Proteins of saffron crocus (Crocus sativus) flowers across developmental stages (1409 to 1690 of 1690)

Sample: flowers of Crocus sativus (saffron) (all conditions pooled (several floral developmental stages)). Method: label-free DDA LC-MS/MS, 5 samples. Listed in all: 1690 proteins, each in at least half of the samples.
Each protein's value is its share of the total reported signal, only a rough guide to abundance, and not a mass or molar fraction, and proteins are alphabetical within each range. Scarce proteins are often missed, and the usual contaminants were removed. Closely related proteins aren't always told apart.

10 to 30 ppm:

| symbol | protein | organism |
| --- | --- | --- |
| A0A0A7RDJ5 | Chloroplast 1-hydroxy-2-methyl-2-(E)-butenyl-4-diphosphate synthase | Narcissus tazetta |
| A0A5J6NPT9 | ATP-binding cassette sub-family C member 4a | Crocus sativus |
| A1 | Elongation factor 1-alpha 1 | Arabidopsis thaliana |
| A4U43_C01F13070 | 3-phosphoshikimate 1-carboxyvinyltransferase | Asparagus officinalis |
| A4U43_C01F17960 | Flavin-containing monooxygenase | Asparagus officinalis |
| A4U43_C01F1840 | NAD(P)-binding domain-containing protein | Asparagus officinalis |
| A4U43_C01F18890 | Proteasome subunit alpha type | Asparagus officinalis |
| A4U43_C01F210 | MI domain-containing protein | Asparagus officinalis |
| A4U43_C01F2560 | Uncharacterized protein | Asparagus officinalis |
| A4U43_C01F27830 | D-isomer specific 2-hydroxyacid dehydrogenase NAD-binding domain-containing protein | Asparagus officinalis |
| A4U43_C01F33120 | enoyl-[acyl-carrier-protein] reductase (NADH) | Asparagus officinalis |
| A4U43_C02F10430 | 6-phosphogluconate dehydrogenase, decarboxylating | Asparagus officinalis |
| A4U43_C02F20900 | ACB domain-containing protein | Asparagus officinalis |
| A4U43_C02F22920 | Peptidase C1A papain C-terminal domain-containing protein | Asparagus officinalis |
| A4U43_C02F4820 | RRM domain-containing protein | Asparagus officinalis |
| A4U43_C02F6090 | STI1 domain-containing protein | Asparagus officinalis |
| A4U43_C03F1790 | phosphoglycerate mutase (2,3-diphosphoglycerate-dependent) | Asparagus officinalis |
| A4U43_C03F20190 | Purple acid phosphatase | Asparagus officinalis |
| A4U43_C03F29870 | Coatomer subunit beta' | Asparagus officinalis |
| A4U43_C03F5410 | ribose-5-phosphate isomerase | Asparagus officinalis |
| A4U43_C04F14000 | tripeptidyl-peptidase II | Asparagus officinalis |
| A4U43_C04F170 | Phosphoglycerate mutase-like protein 1 | Asparagus officinalis |
| A4U43_C04F18630 | Puromycin-sensitive aminopeptidase | Asparagus officinalis |
| A4U43_C04F22250 | phosphoglucomutase (alpha-D-glucose-1,6-bisphosphate-dependent) | Asparagus officinalis |
| A4U43_C04F30760 | Methyltransferase | Asparagus officinalis |
| A4U43_C04F32180 | MSP domain-containing protein | Asparagus officinalis |
| A4U43_C05F1470 | EF-hand domain-containing protein | Asparagus officinalis |
| A4U43_C05F15160 | Damage-control phosphatase ARMT1-like metal-binding domain-containing protein | Asparagus officinalis |
| A4U43_C05F16570 | Strictosidine synthase conserved region domain-containing protein | Asparagus officinalis |
| A4U43_C05F1770 | Nascent polypeptide-associated complex subunit alpha-like UBA domain-containing protein | Asparagus officinalis |
| A4U43_C05F1900 | Peptidase S9 prolyl oligopeptidase catalytic domain-containing protein | Asparagus officinalis |
| A4U43_C05F22050 | Phosphatase PP2A regulatory subunit A/Splicing factor 3B subunit 1-like HEAT repeat domain-containing protein | Asparagus officinalis |
| A4U43_C05F35330 | Fiber protein Fb15 | Asparagus officinalis |
| A4U43_C05F3960 | Cation-transporting P-type ATPase N-terminal domain-containing protein | Asparagus officinalis |
| A4U43_C05F4370 | oxoglutarate dehydrogenase (succinyl-transferring) | Asparagus officinalis |
| A4U43_C06F10010 | Cellulose synthase | Asparagus officinalis |
| A4U43_C06F10100 | DNA/RNA-binding protein Alba-like domain-containing protein | Asparagus officinalis |
| A4U43_C06F12140 | T-complex protein 1 subunit alpha | Asparagus officinalis |
| A4U43_C06F18470 | Peptidase M16C associated domain-containing protein | Asparagus officinalis |
| A4U43_C06F18830 | Glutathione S-transferase | Asparagus officinalis |
| A4U43_C06F410 | NAD(P)-binding domain-containing protein | Asparagus officinalis |
| A4U43_C07F10360 | Glucose-1-phosphate adenylyltransferase | Asparagus officinalis |
| A4U43_C07F13870 | Nuclear pore localisation protein NPL4 C-terminal domain-containing protein | Asparagus officinalis |
| A4U43_C07F14630 | Ribosomal protein L19 | Asparagus officinalis |
| A4U43_C07F16770 | Glutamine amidotransferase type-2 domain-containing protein | Asparagus officinalis |
| A4U43_C07F17010 | Proteasome subunit alpha type | Asparagus officinalis |
| A4U43_C07F21470 | Pyruvate kinase | Asparagus officinalis |
| A4U43_C07F23470 | UTP--glucose-1-phosphate uridylyltransferase | Asparagus officinalis |
| A4U43_C07F29550 | UDP-glucose 6-dehydrogenase | Asparagus officinalis |
| A4U43_C07F8360 | Pyruvate kinase | Asparagus officinalis |
| A4U43_C09F1900 | RRM domain-containing protein | Asparagus officinalis |
| A4U43_C10F15680 | Lactoylglutathione lyase | Asparagus officinalis |
| A4U43_C10F2180 | Lipoxygenase | Asparagus officinalis |
| A4U43_C10F3750 | Arf-GAP domain-containing protein | Asparagus officinalis |
| A4U43_C10F3770 | UMP-CMP kinase | Asparagus officinalis |
| A4U43_UnF8540 | Phosphatase PP2A regulatory subunit A/Splicing factor 3B subunit 1-like HEAT repeat domain-containing protein | Asparagus officinalis |
| AAA1 | Katanin p60 ATPase-containing subunit A1 | Dendrobium catenatum |
| ACX4 | Acyl-coenzyme A oxidase 4, peroxisomal | Arabidopsis thaliana |
| APX4 | L-ascorbate peroxidase | Dendrobium catenatum |
| At1g04430 | Probable methyltransferase PMT8 | Arabidopsis thaliana |
| At1g60710 | Probable aldo-keto reductase 4 | Arabidopsis thaliana |
| At5g64030 | Probable methyltransferase PMT26 | Arabidopsis thaliana |
| BFJ63_vAg436 | 50S ribosomal protein L31e | Fusarium oxysporum f. sp. narcissi |
| BGAL12 | Beta-galactosidase 12 | Arabidopsis thaliana |
| C4H | Cinammate 4-hydroxylase | Crocus sativus |
| CAC3 | acetyl-CoA carboxytransferase | Dendrobium catenatum |
| CAS | Exportin-2 | Dendrobium catenatum |
| CATB | Catalase isozyme B | Oryza sativa |
| CCT2 | T-complex protein 1 subunit beta | Arabidopsis thaliana |
| CCT7 | T-complex protein 1 subunit eta | Arabidopsis thaliana |
| CD4B | ATP-dependent Clp protease ATP-binding subunit clpA like CD4B, chloroplastic | Dendrobium catenatum |
| CSY3 | Citrate synthase 3, peroxisomal | Arabidopsis thaliana |
| CYS2 | Putative cysteine protease 2 | Iris hollandica |
| CYS3 | Putative cysteine protease 3 | Iris hollandica |
| DAG | DAG protein, chloroplastic | Dendrobium catenatum |
| DRP2B | dynamin GTPase | Dendrobium catenatum |
| E1-BETA-2 | Pyruvate dehydrogenase E1 component subunit beta | Dendrobium catenatum |
| ENO1 | phosphopyruvate hydratase | Dendrobium catenatum |
| FBA6 | Fructose-bisphosphate aldolase 6, cytosolic | Arabidopsis thaliana |
| FKBP62 | peptidylprolyl isomerase | Dendrobium catenatum |
| FTSH8 | ATP-dependent zinc metalloprotease FTSH 8, chloroplastic | Arabidopsis thaliana |
| G6PD6 | Glucose-6-phosphate 1-dehydrogenase 6, cytoplasmic | Arabidopsis thaliana |
| GAL1 | Galactokinase | Dendrobium catenatum |
| GLN1-3 | Glutamine synthetase cytosolic isozyme 1-3 | Arabidopsis thaliana |
| GLYI-11 | Lactoylglutathione lyase | Oryza sativa |
| GSH3 | Probable glutamate dehydrogenase 3 | Arabidopsis thaliana |
| HSP16.9C | 16.9 kDa class I heat shock protein 3 | Oryza sativa |
| HSP70-5 | Heat shock 70 kDa protein 5 | Arabidopsis thaliana |
| HSP90-7 | Endoplasmin homolog | Arabidopsis thaliana |
| ICDH | Peroxisomal isocitrate dehydrogenase [NADP] | Arabidopsis thaliana |
| IDH5 | Isocitrate dehydrogenase | Dendrobium catenatum |
| IhF3H3 | Flavanone 3-hydroxylase | Iris hollandica |
| IPPIC | isopentenyl-diphosphate Delta-isomerase | Crocus sativus |
| ISPF | 2-C-methyl-D-erythritol 2,4-cyclodiphosphate synthase | Dendrobium catenatum |
| IVD1 | Isovaleryl-CoA dehydrogenase 1, mitochondrial | Dendrobium catenatum |
| LhACT | Actin | Lilium hybrid |
| LOC103695832 | Pyrophosphate--fructose 6-phosphate 1-phosphotransferase subunit alpha | Phoenix dactylifera |
| LOC103696048 | Receptor-like serine/threonine-protein kinase | Phoenix dactylifera |
| LOC103696667 | UDP-glucuronate decarboxylase | Phoenix dactylifera |
| LOC103697421 | Fimbrin-5-like | Phoenix dactylifera |
| LOC103698436 | acetyl-CoA carboxytransferase | Phoenix dactylifera |
| LOC103698471 | 40S ribosomal protein S6 | Phoenix dactylifera |
| LOC103698586 | Probable calcium-binding protein CML7 | Phoenix dactylifera |
| LOC103699212 | UBP1-associated protein 2B-like | Phoenix dactylifera |
| LOC103702367 | Vacuolar protein sorting-associated protein 32 homolog 2 | Phoenix dactylifera |
| LOC103702846 | Leucine aminopeptidase | Phoenix dactylifera |
| LOC103703437 | Carboxypeptidase | Phoenix dactylifera |
| LOC103703931 | Glycolipid transfer protein 1-like isoform X2 | Phoenix dactylifera |
| LOC103704082 | 18.1 kDa class I heat shock protein-like | Phoenix dactylifera |
| LOC103705032 | Pentatricopeptide repeat-containing protein At1g80270, mitochondrial-like | Phoenix dactylifera |
| LOC103705087 | Villin-2-like | Phoenix dactylifera |
| LOC103706549 | serine--tRNA ligase | Phoenix dactylifera |
| LOC103706842 | Eukaryotic translation initiation factor 2 subunit alpha homolog | Phoenix dactylifera |
| LOC103707531 | Mitogen-activated protein kinase | Phoenix dactylifera |
| LOC103708611 | Transmembrane 9 superfamily member | Phoenix dactylifera |
| LOC103709342 | aldehyde dehydrogenase (NAD(+)) | Phoenix dactylifera |
| LOC103710805 | inorganic diphosphatase | Phoenix dactylifera |
| LOC103710900 | Ras-related protein Rab7 | Phoenix dactylifera |
| LOC103711145 | Methyltransferase | Phoenix dactylifera |
| LOC103711229 | Dynamin-related protein 5A-like isoform X1 | Phoenix dactylifera |
| LOC103711739 | Xylose isomerase | Phoenix dactylifera |
| LOC103711939 | 40S ribosomal protein S15 | Phoenix dactylifera |
| LOC103712546 | Mitochondrial phosphate carrier protein 3, mitochondrial-like | Phoenix dactylifera |
| LOC103712563 | Cysteine synthase | Phoenix dactylifera |
| LOC103712686 | Eukaryotic translation initiation factor 3 subunit D | Phoenix dactylifera |
| LOC103712858 | Glycine cleavage system P protein | Phoenix dactylifera |
| LOC103712910 | Alpha-xylosidase 1 | Phoenix dactylifera |
| LOC103712942 | Ras-related protein RIC1 isoform X2 | Phoenix dactylifera |
| LOC103713348 | Protein ROOT HAIR DEFECTIVE 3-like | Phoenix dactylifera |
| LOC103713715 | phosphopyruvate hydratase | Phoenix dactylifera |
| LOC103714131 | NifU-like protein 4, mitochondrial | Phoenix dactylifera |
| LOC103714530 | Aconitate hydratase | Phoenix dactylifera |
| LOC103715111 | protein-synthesizing GTPase | Phoenix dactylifera |
| LOC103715569 | Lactoylglutathione lyase | Phoenix dactylifera |
| LOC103715636 | Villin-4-like | Phoenix dactylifera |
| LOC103717488 | 40S ribosomal protein S7 | Phoenix dactylifera |
| LOC103717660 | alanine transaminase | Phoenix dactylifera |
| LOC103717958 | Phospho-2-dehydro-3-deoxyheptonate aldolase | Phoenix dactylifera |
| LOC103719322 | Polyadenylate-binding protein RBP45 | Phoenix dactylifera |
| LOC103720260 | Enoyl-[acyl-carrier-protein] reductase | Phoenix dactylifera |
| LOC103720461 | methenyltetrahydrofolate cyclohydrolase | Phoenix dactylifera |
| LOC103721016 | ATP citrate synthase | Phoenix dactylifera |
| LOC103721231 | Integrin-linked protein kinase 1 | Phoenix dactylifera |
| LOC103721989 | Triosephosphate isomerase, cytosolic | Phoenix dactylifera |
| LOC103722824 | Elongation factor Tu | Phoenix dactylifera |
| LOC103723127 | ATP citrate synthase | Phoenix dactylifera |
| LOC103723224 | Ras-related protein Rab7 | Phoenix dactylifera |
| LOC103723434 | Pyruvate dehydrogenase E1 component subunit beta | Phoenix dactylifera |
| LOC103723600 | Epidermal growth factor receptor substrate 15-like isoform X2 | Phoenix dactylifera |
| LOC103723858 | Transmembrane 9 superfamily member | Phoenix dactylifera |
| LOC120104943 | Pyruvate kinase | Phoenix dactylifera |
| LOC120108095 | 26S proteasome regulatory subunit 7-like | Phoenix dactylifera |
| LOC120109432 | tryptophan synthase | Phoenix dactylifera |
| MA16_Dca002078 | Pyruvate kinase | Dendrobium catenatum |
| MA16_Dca004002 | Putative methyltransferase PMT26 | Dendrobium catenatum |
| MA16_Dca004040 | 4-hydroxy-4-methyl-2-oxoglutarate aldolase | Dendrobium catenatum |
| MA16_Dca009012 | UDP-glucose 4-epimerase | Dendrobium catenatum |
| MA16_Dca009967 | Amine oxidase | Dendrobium catenatum |
| MA16_Dca010629 | Guanosine nucleotide diphosphate dissociation inhibitor | Dendrobium catenatum |
| MA16_Dca012690 | Putative methyltransferase PMT26 | Dendrobium catenatum |
| MA16_Dca016199 | transketolase | Dendrobium catenatum |
| MA16_Dca021275 | Uncharacterized protein | Dendrobium catenatum |
| MA16_Dca021640 | Cysteine proteinase inhibitor | Dendrobium catenatum |
| MA16_Dca023959 | glutamine--tRNA ligase | Dendrobium catenatum |
| MA16_Dca025180 | S1 motif domain-containing protein | Dendrobium catenatum |
| Mge1 | GrpE protein homolog 1, mitochondrial | Arabidopsis thaliana |
| Mut11 | Protein Mut11 | Dendrobium catenatum |
| NLP3 | Omega-amidase, chloroplastic | Arabidopsis thaliana |
| OAT | Ornithine aminotransferase | Dendrobium catenatum |
| OPR1 | 12-oxophytodienoate reductase 1 | Lilium regale |
| Os03g0711500 | Coatomer subunit alpha-2 | Oryza sativa |
| Os07g0201100 | Coatomer subunit gamma-2 | Oryza sativa |
| OsI_025469 | Probable histone H2A.2 | Oryza sativa |
| PATL5 | Patellin-5 | Dendrobium catenatum |
| PEP4 | Phosphoenolpyruvate carboxylase 2 | Zea mays |
| PFP-ALPHA | Pyrophosphate--fructose 6-phosphate 1-phosphotransferase subunit alpha | Asparagus officinalis |
| PGDH1 | D-3-phosphoglycerate dehydrogenase 1, chloroplastic | Arabidopsis thaliana |
| PGDH3 | D-3-phosphoglycerate dehydrogenase 3, chloroplastic | Arabidopsis thaliana |
| PR4b | Pathogenesis-related protein 4 | Lilium hybrid |
| PSAT2 | Phosphoserine aminotransferase 2, chloroplastic | Arabidopsis thaliana |
| Q7SIC9 | Transketolase, chloroplastic | Zea mays |
| Q8W137 | CBS domain-containing protein | Narcissus pseudonarcissus |
| RABA1C | Ras-related protein RABA1c | Arabidopsis thaliana |
| RABB1C | Ras-related protein RABB1c | Dendrobium catenatum |
| RAN3 | GTP-binding nuclear protein | Dendrobium catenatum |
| RGP5 | Probable UDP-arabinopyranose mutase 5 | Arabidopsis thaliana |
| RIC1 | Ras-related protein RIC1 | Oryza sativa |
| rpl2 | ribosomal protein L2 | Phoenix dactylifera |
| RPL3 | Large ribosomal subunit protein uL3 | Oryza sativa |
| RPL34B | Large ribosomal subunit protein eL34y | Arabidopsis thaliana |
| RPT5A | 26S protease regulatory subunit 6A like A | Dendrobium catenatum |
| RPT6A | 26S proteasome regulatory subunit 8 homolog A | Arabidopsis thaliana |
| SYP23 | Syntaxin-23 | Arabidopsis thaliana |
| TBP1 | 26S proteasome regulatory subunit 6A homolog | Oryza sativa |
| TUBB1 | Tubulin beta-1 chain | Arabidopsis thaliana |
| TUBB3 | Tubulin beta-3 chain | Zea mays |
| UBA1 | Ubiquitin-activating enzyme E1 1 | Arabidopsis thaliana |
| UBC35 | Ubiquitin-conjugating enzyme E2 35 | Arabidopsis thaliana |
| USP | UDP-sugar pyrophosphorylase | Arabidopsis thaliana |
| WIN2 | protein-serine/threonine phosphatase | Dendrobium catenatum |
| XI-E | Myosin-11 | Arabidopsis thaliana |

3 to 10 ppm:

| gene | description | organism |
| --- | --- | --- |
| A0A088SGI3 | Glucose-1-phosphate adenylyltransferase | Gladiolus hybrid |
| A0A097PL62 | Nitrilase/cyanide hydratase and apolipoprotein N-acyltransferase family protein | Iris japonica |
| A4U43_C01F2810 | Malic enzyme | Asparagus officinalis |
| A4U43_C01F9210 | Coatomer subunit beta | Asparagus officinalis |
| A4U43_C01F9870 | Glutamine synthetase | Asparagus officinalis |
| A4U43_C02F9210 | MI domain-containing protein | Asparagus officinalis |
| A4U43_C03F18800 | GRAM domain-containing protein | Asparagus officinalis |
| A4U43_C03F2890 | RRM domain-containing protein | Asparagus officinalis |
| A4U43_C04F230 | Protein disulfide-isomerase | Asparagus officinalis |
| A4U43_C04F32810 | Uncharacterized protein | Asparagus officinalis |
| A4U43_C04F8370 | S-adenosylmethionine synthetase C-terminal domain-containing protein | Asparagus officinalis |
| A4U43_C05F18250 | ABC transporter domain-containing protein | Asparagus officinalis |
| A4U43_C05F19750 | Nucleoside diphosphate kinase | Asparagus officinalis |
| A4U43_C05F19930 | Dynamin-related protein 5A | Asparagus officinalis |
| A4U43_C05F20870 | Calponin-homology (CH) domain-containing protein | Asparagus officinalis |
| A4U43_C05F32900 | Sucrose-phosphate synthase | Asparagus officinalis |
| A4U43_C05F34000 | Transmembrane 9 superfamily member | Asparagus officinalis |
| A4U43_C05F800 | Nop domain-containing protein | Asparagus officinalis |
| A4U43_C06F4940 | Ubiquitin receptor RAD23 | Asparagus officinalis |
| A4U43_C07F6720 | pyruvate decarboxylase | Asparagus officinalis |
| A4U43_C09F16460 | Pyruvate phosphate dikinase AMP/ATP-binding domain-containing protein | Asparagus officinalis |
| A4U43_C09F5150 | Mitochondrial proton/calcium exchanger protein | Asparagus officinalis |
| A4U43_C10F5110 | Protein transport protein SEC23 | Asparagus officinalis |
| AIM1 | Peroxisomal fatty acid beta-oxidation multifunctional protein AIM1 | Arabidopsis thaliana |
| APX3 | Probable L-ascorbate peroxidase 3 | Oryza sativa |
| ATPC | ATP synthase subunit gamma | Dendrobium catenatum |
| CLPB3 | Chaperone protein ClpB3, chloroplastic | Arabidopsis thaliana |
| CTIMC | Triosephosphate isomerase, cytosolic | Arabidopsis thaliana |
| DRP1B | Phragmoplastin DRP1B | Arabidopsis thaliana |
| G6PGH2 | 6-phosphogluconate dehydrogenase, decarboxylating 2, chloroplastic | Oryza sativa |
| GAPC2 | Glyceraldehyde-3-phosphate dehydrogenase 2, cytosolic | Oryza sativa |
| HSP90-1 | Heat shock protein 90-1 | Arabidopsis thaliana |
| LOC103699149 | bifunctional purine biosynthesis protein PurH-like | Phoenix dactylifera |
| LOC103701959 | 5-oxoprolinase | Phoenix dactylifera |
| LOC103704602 | Nucleoside diphosphate kinase | Phoenix dactylifera |
| LOC103705950 | Actin-depolymerizing factor 7-like | Phoenix dactylifera |
| LOC103706801 | Dihydropyrimidine dehydrogenase (NADP(+)), chloroplastic-like | Phoenix dactylifera |
| LOC103707942 | RNA-binding protein 38 isoform X1 | Phoenix dactylifera |
| LOC103713561 | Fimbrin-4 | Phoenix dactylifera |
| LOC103714477 | Glyceraldehyde-3-phosphate dehydrogenase | Phoenix dactylifera |
| LOC103715542 | L-arabinokinase-like isoform X2 | Phoenix dactylifera |
| LOC103716149 | Uridine kinase | Phoenix dactylifera |
| LOC103716983 | Importin-5-like | Phoenix dactylifera |
| LOC103717213 | acetyl-CoA carboxylase | Phoenix dactylifera |
| LOC103718484 | 2-C-methyl-D-erythritol 2,4-cyclodiphosphate synthase | Phoenix dactylifera |
| LOC103719938 | Probable glutathione S-transferase DHAR2, chloroplastic isoform X1 | Phoenix dactylifera |
| LOC103720301 | Mitochondrial phosphate carrier protein 3, mitochondrial-like | Phoenix dactylifera |
| LOC103720608 | Proteasome subunit alpha type | Phoenix dactylifera |
| LOC103721619 | Ribosomal protein L15 | Phoenix dactylifera |
| LOC103723057 | 14-3-3-like protein D isoform X2 | Phoenix dactylifera |
| LOC103723663 | Uncharacterized protein LOC103723663 | Phoenix dactylifera |
| LOC120103977 | Cytochrome c oxidase subunit 5b-1, mitochondrial-like | Phoenix dactylifera |
| LOC120106004 | Serine/arginine-rich splicing factor SR30-like isoform X2 | Phoenix dactylifera |
| LOC120108538 | 40S ribosomal protein S20-1-like | Phoenix dactylifera |
| MA16_Dca004831 | RuvB-like helicase | Dendrobium catenatum |
| MA16_Dca005614 | Thiol protease aleurain | Dendrobium catenatum |
| MA16_Dca007038 | Eukaryotic translation initiation factor 2 subunit beta | Dendrobium catenatum |
| MA16_Dca008730 | Methyltransferase | Dendrobium catenatum |
| MA16_Dca011568 | Aspartic proteinase oryzasin-1 | Dendrobium catenatum |
| MA16_Dca012979 | Coatomer subunit beta' | Dendrobium catenatum |
| MFP | Peroxisomal fatty acid beta-oxidation multifunctional protein | Oryza sativa |
| NDB3 | NADH:ubiquinone reductase (non-electrogenic) | Dendrobium catenatum |
| Os04g0119400 | Pyruvate dehydrogenase E1 component subunit alpha-3, chloroplastic | Oryza sativa |
| Os06g0701100 | Eukaryotic initiation factor 4A-1 | Oryza sativa |
| P19951 | Small ribosomal subunit protein uS11y | Zea mays |
| PAE1 | Proteasome subunit alpha type | Dendrobium catenatum |
| PAL2 | Phenylalanine ammonia-lyase | Narcissus papyraceus |
| RABG3D | Ras-related protein RABG3d | Arabidopsis thaliana |
| RPL23A | Large ribosomal subunit protein uL14x/uL14z/uL14y | Arabidopsis thaliana |
| RPL5 | 60S ribosomal protein L5 | Dendrobium catenatum |
| RPP0B | Large ribosomal subunit protein uL10y | Arabidopsis thaliana |
| RPS10 | 40S ribosomal protein S10 | Dendrobium catenatum |
| RPT2B | 26S proteasome regulatory subunit 4 homolog B | Arabidopsis thaliana |
| SPS2 | Sucrose-phosphate synthase | Dendrobium catenatum |
| UGT85U1 | Glycosyltransferase | Crocus sativus |
| UKL4 | Uridine kinase-like protein 4 | Arabidopsis thaliana |

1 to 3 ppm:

| gene name | protein | organism |
| --- | --- | --- |
| LOC103708763 | Uncharacterized protein At2g34160-like | Phoenix dactylifera |
| LOC103717308 | NADH:ubiquinone reductase (non-electrogenic) | Phoenix dactylifera |
| LOC103717874 | phosphoglycerate mutase (2,3-diphosphoglycerate-independent) | Phoenix dactylifera |
| P5CS1 | Delta-1-pyrroline-5-carboxylate synthase 1 | Oryza sativa |
| UGTCs5 | Glycosyltransferase | Crocus sativus |